Title: glmS (Glutamine--fructose-6-phosphate aminotransferase [isomerizing]), Vibrio parahaemolyticus [NZ_MQUE01000014.1_prot_WP_005453795.1_53]

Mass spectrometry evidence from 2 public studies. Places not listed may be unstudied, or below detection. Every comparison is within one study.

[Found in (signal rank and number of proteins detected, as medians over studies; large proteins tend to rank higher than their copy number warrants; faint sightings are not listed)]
- cultured cells — #220 of 2200 (1 study)
- biofilm — #210 of 1600 (1 study)

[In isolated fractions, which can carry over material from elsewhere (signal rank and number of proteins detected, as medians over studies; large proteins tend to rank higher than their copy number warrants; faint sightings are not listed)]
- cultured cells, culture medium — #220 of 790 (1 study)